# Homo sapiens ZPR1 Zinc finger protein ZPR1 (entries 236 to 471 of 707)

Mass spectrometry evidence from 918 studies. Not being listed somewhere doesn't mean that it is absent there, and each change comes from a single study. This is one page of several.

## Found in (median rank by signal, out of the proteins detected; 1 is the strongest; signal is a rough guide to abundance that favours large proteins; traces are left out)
CD34+ hematopoietic stem/progenitor cells	no. 2300 of 7000 (1 study)
neural stem cells	no. 2500 of 8400 (2 studies, 2300 to 2700)
cerebral organoids	no. 2100 of 6100 (7 studies, 1600 to 3100)
HEL cells	no. 2000 of 5500 (1 study)
astrocytes	no. 1500 of 3200 (2 studies, 1400 to 1600)
BT-549 cells	no. 2100 of 5900 (4 studies, 1600 to 2700)
NALM-6 cells	no. 2500 of 8100 (1 study)
hepatic progenitor cells	no. 1600 of 3400 (1 study)
SK-N-BE(2) cells (Homo sapiens with Human alphaherpesvirus 3)	no. 2000 of 5600 (1 study)
coronary artery smooth muscle cells	no. 1600 of 3600 (2 studies, 1600 to 1700)
HEK293 cells	no. 2200 of 6600 (39 studies, middle half 1800 to 2700)
TIG-3 cells	no. 2300 of 6700 (1 study)
prostate tumor orthograft (Homo sapiens with Mus musculus)	no. 1500 of 3000 (1 study)
HFF-1 cells	no. 2000 of 5400 (3 studies, 1800 to 2800)
OKF6/TERT1 cells	no. 1800 of 4100 (1 study)
colon cancer cells	no. 2200 of 6100 (1 study)
gastric cancer cell lines	no. 2400 of 7500 (1 study)
SIG-M5 cells	no. 2100 of 5800 (1 study)
NCI-H1650 cells	no. 1600 of 3300 (1 study)
colorectal cancer organoids	no. 2200 of 6300 (2 studies, 1600 to 2800)
THP-1 cells (Homo sapiens with Semliki Forest virus)	no. 2000 of 4900 (1 study)
T-REx-293 cells	no. 2400 of 7100 (2 studies, 2300 to 2400)
RD cells	no. 2500 of 7700 (2 studies, 2400 to 2500)
MIA PaCa-2 cells	no. 2200 of 6100 (8 studies, middle half 1700 to 2500)
AsPC-1 cells	no. 2100 of 5300 (2 studies, 1700 to 2400)
HPAC cells	no. 2200 of 6100 (1 study)
HT-29 cells	no. 2500 of 7500 (5 studies, 1100 to 3800)
glioma stem cells	no. 2600 of 8500 (2 studies, 2400 to 2900)
RMG-1 cells	no. 1400 of 2500 (1 study)
OE19 cells	no. 1600 of 3200 (1 study)
JJN-3 cells	no. 2600 of 8400 (1 study)
BE(2)-C cells	no. 2500 of 7400 (1 study)
cortical organoids	no. 2000 of 4900 (4 studies, 1200 to 2400)
Huh7 cells (Homo sapiens with Severe acute respiratory syndrome coronavirus 2)	no. 2200 of 5900 (2 studies, 1800 to 2700)
LX-2 cells	no. 2500 of 7300 (2 studies, 2400 to 2500)
RCC4 cells	no. 2300 of 6300 (1 study)
293T cells	no. 2100 of 5400 (2 studies, 2000 to 2300)
THP-1 cells	no. 2100 of 5100 (15 studies, middle half 1700 to 2300)
H226 cells	no. 1600 of 3100 (1 study)
urothelial tumor cells	no. 1800 of 3700 (1 study)
telencephalic organoids	no. 2300 of 5900 (1 study)
Huh7 xenograft tumor (Homo sapiens with Mus musculus)	no. 2000 of 4400 (1 study)
A549 cells	no. 2400 of 6500 (23 studies, middle half 1800 to 3000)
T cells	no. 1800 of 3700 (5 studies, 1500 to 2200)
Hs 578T cells	no. 2200 of 5600 (2 studies, 1800 to 2600)
AC16 cells (Homo sapiens with Severe acute respiratory syndrome coronavirus 2)	no. 2000 of 4400 (1 study)
fibroblasts	no. 2500 of 7000 (4 studies, 1800 to 3900)
Flp-In T-REx 293 cells	no. 2700 of 8300 (1 study)
aortic smooth muscle cells	no. 2200 of 5300 (1 study)
epidermis of skin equivalent	no. 1800 of 3700 (1 study)
pluripotent stem cells	no. 2300 of 5600 (1 study)
synovial fibroblasts	no. 1900 of 4100 (2 studies, 790 to 3100)
skin-derived mast cells	no. 1900 of 4100 (1 study)
HCCLM3 cells	no. 2300 of 5800 (1 study)
Calu-3 cells (Homo sapiens with Severe acute respiratory syndrome coronavirus 2)	no. 2600 of 7400 (3 studies, 2200 to 3700)
trophoblast stem cells	no. 2200 of 5200 (2 studies, 1500 to 2900)
SKOV3-IP1 cells	no. 2400 of 6300 (1 study)
blastocyst	no. 2300 of 5800 (1 study)
double-positive cells	no. 2300 of 5800 (1 study)
keratinocytes	no. 2000 of 4200 (4 studies, 850 to 2600)
skin organoid epidermis	no. 2600 of 7100 (1 study)
MCF-7 cells	no. 2400 of 5900 (21 studies, middle half 1800 to 2900)
iPSC-derived astrocytes	no. 2600 of 6900 (2 studies, 1300 to 3800)
BEAS-2B cells	no. 2200 of 5200 (2 studies, 1500 to 2900)
AC16 cells	no. 2500 of 6500 (2 studies, 2200 to 2700)
prostate cancer cells	no. 2800 of 8400 (2 studies, 2800 to 2900)
iPSC-derived astrocytes (Homo sapiens with JC polyomavirus)	no. 2700 of 7600 (1 study)
midbrain organoids	no. 2000 of 4400 (2 studies, 1600 to 2500)
testis	no. 2300 of 5700 (1 study)
hepatocyte-like cells	no. 1800 of 3300 (1 study)
pancreatic cancer cell lines	no. 1800 of 3500 (1 study)
LOUCY cells	no. 1900 of 3600 (1 study)
mature monocyte-derived dendritic cells (Homo sapiens with human herpesvirus 2)	no. 1900 of 3800 (1 study)
DLD-1 cells	no. 2100 of 4600 (7 studies, 1800 to 3100)
bronchial epithelial cells (Homo sapiens with Severe acute respiratory syndrome coronavirus 2)	no. 2300 of 5400 (1 study)
bronchial epithelial cells (Homo sapiens with Severe acute respiratory syndrome-related coronavirus)	no. 2300 of 5400 (1 study)
22Rv1 cells	no. 2300 of 5600 (6 studies, 970 to 4400)
THP-1 macrophages	no. 2200 of 4800 (8 studies, middle half 1900 to 2200)
N/TERT keratinocytes	no. 2100 of 4700 (1 study)
mature monocyte-derived dendritic cells (Homo sapiens with human herpesvirus 1)	no. 1900 of 3800 (1 study)
CHLA-266 cells	no. 1600 of 2700 (1 study)
monocyte-derived mature dendritic cells (Homo sapiens with Human alphaherpesvirus 2)	no. 2000 of 3900 (1 study)
lung endothelial cells	no. 2900 of 8500 (1 study)
MelJuSo cells	no. 2200 of 5000 (2 studies, 1600 to 2800)
bronchial epithelial cells	no. 2300 of 5500 (1 study)
RPE1 cells	no. 2200 of 5100 (2 studies, 1600 to 2900)
HPB-ALL cells	no. 1800 of 3200 (1 study)
AGS cells	no. 2300 of 5300 (3 studies, 1800 to 3100)
myotubes	no. 2200 of 4800 (1 study)
pancreatic neuroendocrine neoplasm	no. 2700 of 7000 (1 study)
Huh7 cells	no. 2700 of 7400 (9 studies, middle half 2500 to 3800)
LS180 cells	no. 3300 of 11000 (1 study)
KARPAS-45 cells	no. 1800 of 3400 (1 study)
medulloblastoma	no. 2800 of 7700 (2 studies, 2200 to 3300)
JeKo-1 cells	no. 2400 of 5500 (1 study)
A549 cells (Homo sapiens with Influenza A virus)	no. 2700 of 7100 (4 studies, 2200 to 4900)
SUP-T1 cells	no. 1800 of 3100 (1 study)
peripheral blood mononuclear cells	no. 2500 of 6300 (3 studies, 2100 to 2600)
A549 cells (Homo sapiens with Influenza B virus)	no. 2300 of 5300 (1 study)
kidney endothelial cells	no. 3000 of 8500 (1 study)
A549-ACE2 cells (Homo sapiens with Severe acute respiratory syndrome coronavirus 2)	no. 2400 of 5700 (3 studies, 1500 to 3600)
HCC1937 cells	no. 2100 of 4100 (1 study)
neurons	no. 2400 of 5800 (1 study)
trophectoderm stem cells	no. 1800 of 3000 (1 study)
alveolar type 2 epithelial cells	no. 1600 of 2600 (1 study)
pleura	no. 2400 of 5500 (1 study)
H4 neuroglioma cells	no. 1900 of 3500 (1 study)
SK-N-SH cells (Homo sapiens with Japanese encephalitis virus)	no. 1800 of 3200 (1 study)
HBEC3-KT cells	no. 2200 of 4600 (1 study)
iPSC-derived cardiac cells	no. 2700 of 6800 (1 study)
SK-N-SH cells (Homo sapiens with West Nile virus)	no. 1800 of 3200 (1 study)
143B cells	no. 2200 of 4500 (1 study)
P12-ICHIKAWA cells	no. 1900 of 3300 (1 study)
meibomian gland carcinoma cells	no. 2000 of 3800 (1 study)
melanoma tumor	no. 1700 of 2700 (1 study)
MKN cells	no. 1600 of 2200 (1 study)
iPS cells	no. 2800 of 7100 (2 studies, 2400 to 3200)
PC-3 and PC-3M cells	no. 1700 of 2600 (1 study)
A549-ACE2 cells	no. 2500 of 5700 (3 studies, 1500 to 3400)
MOLT-16 cells	no. 1900 of 3400 (1 study)
2-cell embryo	no. 2600 of 6100 (1 study)
pericytes	no. 2700 of 6500 (1 study)
MEL202 R625G-DEG cells	no. 3000 of 7900 (1 study)
monocytes	no. 2000 of 3400 (2 studies, 1900 to 2000)
ECRF24 cells	no. 1900 of 3300 (1 study)
TT cells	no. 3000 of 8100 (1 study)
QH cells	no. 2000 of 3500 (1 study)
esophagus	no. 2600 of 5800 (3 studies, 1500 to 3900)
teratoma	no. 2000 of 3400 (1 study)
cardiac endothelial cells	no. 3100 of 8400 (1 study)
tumor-associated macrophages	no. 2300 of 4700 (2 studies, 1600 to 3000)
CCRF-CEM cells	no. 2000 of 3600 (1 study)
OVCAR-8 cells	no. 2700 of 6300 (2 studies, 2000 to 3400)
451Lu cells	no. 2100 of 4000 (1 study)
LN-229 cells	no. 1800 of 2900 (1 study)
HPAF-II cells	no. 2400 of 4900 (1 study)
A431 cells	no. 3000 of 7900 (3 studies, 2700 to 5200)
cancer-associated fibroblasts	no. 2800 of 6700 (2 studies, 1500 to 4100)
pancreatic duct-like organoids	no. 2400 of 5200 (2 studies, 2100 to 2800)
differentiated neural progenitor cells	no. 2600 of 5900 (1 study)
choroid plexus organoids	no. 2700 of 6300 (1 study)
breast tumor	no. 2300 of 4500 (4 studies, 1800 to 2800)
SU.86.86 cells	no. 3000 of 7900 (1 study)
SNU-423 cells	no. 2800 of 6600 (1 study)
MO3.13 cells	no. 1900 of 3200 (1 study)
acute myeloid leukemia cells	no. 2300 of 4300 (1 study)
PEER cells	no. 2000 of 3400 (1 study)
stem cell-derived islets	no. 2400 of 4700 (1 study)
HepG2 cells	no. 2600 of 5800 (17 studies, middle half 2100 to 2900)
SK-N-SH cells	no. 2000 of 3300 (1 study)
LM3 cells	no. 2500 of 5300 (1 study)
PNT1A cells	no. 2500 of 5300 (1 study)
THP-1 cells (Homo sapiens with Mycobacterium marinum)	no. 1900 of 3100 (1 study)
NB1 cells	no. 3200 of 8300 (2 studies, 2900 to 3500)
monocyte-derived mature dendritic cells (Homo sapiens with Human alphaherpesvirus 1)	no. 2200 of 3900 (1 study)
NCI-H2030 cells	no. 2600 of 5600 (2 studies, 2600 to 2700)
A-498 cells	no. 3000 of 7400 (1 study)
iPSC-derived retinal pigment epithelium	no. 3000 of 7600 (1 study)
lung tumor	no. 2800 of 6600 (3 studies, 2600 to 4800)
activated CD4+ T cells	no. 2100 of 3400 (1 study)
epithelial cells	no. 1900 of 2900 (1 study)
ACH-3P cells	no. 1800 of 2600 (1 study)
ovarian tumor	no. 3000 of 7300 (3 studies, 2400 to 3800)
Huh-7 Lunet cells	no. 1800 of 2700 (1 study)
aortic endothelial cells	no. 3300 of 8600 (1 study)
brain endothelial cells	no. 3300 of 8500 (1 study)
vertebra	no. 2700 of 5700 (1 study)
T24 cells	no. 1900 of 3000 (3 studies, 780 to 2700)
HGEK-16 gingival keratinocytes (Homo sapiens with Aggregatibacter actinomycetemcomitans)	no. 2100 of 3300 (1 study)
MAST109 cells	no. 3300 of 8700 (1 study)
HSB-2 cells	no. 2100 of 3300 (1 study)
bone marrow plasma cells	no. 2800 of 5900 (1 study)
MNT-1 cells	no. 2700 of 5800 (2 studies, 2400 to 3000)
bone marrow mesenchymal stromal cells	no. 2700 of 5800 (1 study)
SW1990 cells	no. 3000 of 7000 (1 study)
Merkel cell carcinoma xenograft tumor (Homo sapiens with Mus musculus)	no. 3700 of 11000 (1 study)
UPMM3 cells	no. 2000 of 3200 (1 study)
iPSC-derived macrophages	no. 2600 of 5300 (3 studies, 2100 to 5400)
HGEK-16 gingival keratinocytes (Homo sapiens with Aggregatibacter aphrophilus)	no. 2100 of 3300 (1 study)
SCC13 cells	no. 2400 of 4400 (1 study)
A549 cells (Homo sapiens with Severe acute respiratory syndrome coronavirus 2)	no. 2400 of 4500 (3 studies, 1500 to 3000)
HGEK-16 gingival keratinocytes (Homo sapiens with Aggregatibacter aphrophilus with Aggregatibacter actinomycetemcomitans)	no. 2100 of 3300 (1 study)
AML blasts	no. 2800 of 5800 (2 studies, 2100 to 3400)
gingival fibroblasts (Homo sapiens with Human alphaherpesvirus 1)	no. 2600 of 5200 (1 study)
HK-2 cells (Homo sapiens with Severe acute respiratory syndrome coronavirus 2)	no. 2400 of 4300 (1 study)
Hep3B2.1-7 cells	no. 3000 of 6600 (1 study)
hippocampus	no. 2400 of 4100 (1 study)
monocyte-derived macrophages	no. 2800 of 5800 (5 studies, 2100 to 3500)
organotypic epidermis	no. 3000 of 6700 (1 study)
OE33 cells	no. 2700 of 5500 (1 study)
medulloblastoma tumor	no. 3400 of 8300 (1 study)
BT-474 cells	no. 2800 of 5800 (4 studies, 2000 to 3100)
AML cells	no. 2800 of 5800 (4 studies, 2100 to 4100)
K029A cells	no. 3000 of 6600 (1 study)
blood outgrowth endothelial cells	no. 3400 of 8300 (1 study)
oral squamous cell carcinoma	no. 2500 of 4600 (1 study)
SK-HEP-1 cells	no. 2300 of 3600 (1 study)
HepAD38 cells	no. 2500 of 4400 (1 study)
H1975 cells	no. 2100 of 3000 (1 study)
Mast97 cells	no. 3500 of 8700 (1 study)
endothelial cells	no. 2500 of 4300 (1 study)
osteoblasts	no. 3200 of 7100 (1 study)
HGEK-16 gingival keratinocytes	no. 2100 of 3100 (1 study)
SK-MEL-239 cells	no. 2600 of 4700 (1 study)
ChiPS4 cells	no. 2300 of 3900 (1 study)
NCI-H1568 cells	no. 3200 of 7200 (1 study)
ALL-SIL cells	no. 2200 of 3300 (1 study)
melanoma	no. 3200 of 7300 (3 studies, 2800 to 3300)
skin	no. 2800 of 5300 (2 studies, 2700 to 2800)
iPSC-derived dopaminergic neurons	no. 3500 of 8800 (1 study)
iPSC-derived midbrain dopaminergic neurons	no. 3100 of 6800 (2 studies, 2900 to 3400)
MDA-MB-415 cells	no. 2400 of 4000 (1 study)
NCI-H838 cells	no. 2100 of 3100 (1 study)
cardiac organoids	no. 2700 of 5200 (2 studies, 2300 to 3200)
monocyte-derived mature dendritic cells	no. 2400 of 3800 (1 study)
skeletal muscle myotubes	no. 2200 of 3400 (2 studies)
granulosa cells	no. 2700 of 5200 (2 studies, 2300 to 3200)
liver endothelial cells	no. 3500 of 8400 (1 study)
KM12C cells	no. 3200 of 6800 (1 study)
Calu-3 cells	no. 3300 of 7400 (2 studies, 3000 to 3600)
pluripotent stem cell-derived neurons	no. 2400 of 4100 (1 study)
KCNR cells	no. 3600 of 8700 (1 study)
HFF-1 cells (Homo sapiens with Human betaherpesvirus 5)	no. 2800 of 5100 (1 study)
mesangial cells	no. 3200 of 6800 (1 study)
memory T cells	no. 2900 of 5500 (1 study)
iPSC-derived cardiomyocyte differentiation culture	no. 2600 of 4400 (1 study)
germinal vesicle oocytes	no. 3000 of 6000 (1 study)
Caki-1 cells	no. 2300 of 3400 (1 study)
JHOC-5 cells	no. 3200 of 6900 (2 studies, 2800 to 3700)
SeAx cells	no. 2300 of 3500 (1 study)
tumor	no. 3100 of 6200 (1 study)
Huh7 cells (Homo sapiens with SARS coronavirus)	no. 3200 of 6500 (1 study)
bone marrow stromal stem cells	no. 2400 of 3700 (1 study)
SQ20B cells	no. 2300 of 3200 (1 study)
HUVEC	no. 3500 of 7500 (4 studies, 1600 to 4200)
Caki-2 cells	no. 2300 of 3300 (1 study)